**COX20, Cytochrome c oxidase assembly protein COX20, mitochondrial in Sus scrofa**

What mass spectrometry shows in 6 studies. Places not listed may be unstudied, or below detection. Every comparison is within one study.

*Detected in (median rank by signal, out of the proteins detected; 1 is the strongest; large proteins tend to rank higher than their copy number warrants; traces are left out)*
- heart left ventricle  no. 700 of 3500 (1 study)
- heart  no. 1000 of 2400 (1 study)
- pancreas  no. 2900 of 6000 (1 study)
- liver  no. 2900 of 5600 (1 study)
- pancreatic ductal organoids  no. 3800 of 8300 (1 study)
- caudate nucleus  no. 3300 of 5100 (1 study)